**Ldh (L-lactate dehydrogenase) in Drosophila melanogaster [Q95028]**

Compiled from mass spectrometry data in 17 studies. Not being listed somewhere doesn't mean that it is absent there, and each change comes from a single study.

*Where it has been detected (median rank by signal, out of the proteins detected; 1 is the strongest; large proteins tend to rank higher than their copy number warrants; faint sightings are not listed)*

- prepupa; rank 100 of 6900 (1 study)
- S2R+ cells; rank 130 of 4200 (1 study)
- testis; rank 400 of 5700 (1 study)
- flight muscle; rank 290 of 2200 (1 study)
- larva; rank 540 of 5100 (2 studies, 60 to 1000)
- whole body; rank 690 of 3100 (3 studies, 640 to 700)
- S2 cells (Drosophila melanogaster with Cricket paralysis virus); rank 700 of 1400 (1 study)
- head; rank 1400 of 4600 (4 studies, 510 to 1800)
- S2 cells; rank 750 of 1400 (1 study)
- midgut; rank 1100 of 1900 (2 studies, 690 to 1400)

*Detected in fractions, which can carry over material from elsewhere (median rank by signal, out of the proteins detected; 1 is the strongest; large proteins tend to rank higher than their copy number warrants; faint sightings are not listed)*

- L2-4 cells, cytoplasm; rank 540 of 3300 (1 study)
- Kc167 cells, nucleus; rank 590 of 3600 (1 study)
- L2-4 cells, membranes; rank 1100 of 3900 (1 study)

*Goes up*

- dissected guts of adult male Drosophila melanogaster | P. entomophila infection (6 h) vs uninfected | 2.3x (n=5)
- dissected guts of adult male Drosophila melanogaster | P. entomophila infection (16 h) vs uninfected | 2.2x (n=5)
- dissected guts of adult female Drosophila melanogaster | P. entomophila infection (16 h) vs uninfected | 2.5x (n=5)

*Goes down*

- Drosophila S2R+ cells | Fl(2)d knockdown vs lacZ control knockdown | 1.6x (n=4)
- Drosophila S2R+ cells | Virilizer knockdown vs lacZ control knockdown | 2.1x (n=4)